btf3l4 – Transcription factor BTF3 homolog 4, Xenopus tropicalis

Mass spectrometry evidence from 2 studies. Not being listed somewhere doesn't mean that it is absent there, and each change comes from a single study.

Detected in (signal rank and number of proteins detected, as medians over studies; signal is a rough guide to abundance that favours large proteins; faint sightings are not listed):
toe tip; #300 of 2300 (1 study)
embryo; #380 of 1900 (1 study)
toe tip with claw; #420 of 2100 (1 study)
back skin; #590 of 2100 (1 study)

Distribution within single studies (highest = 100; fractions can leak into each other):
toe tip 100, toe tip with claw 78, back skin 45

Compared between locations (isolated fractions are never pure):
clawless outer toe tips vs back skin — Xenopus tropicalis — 2-fold higher (n=3)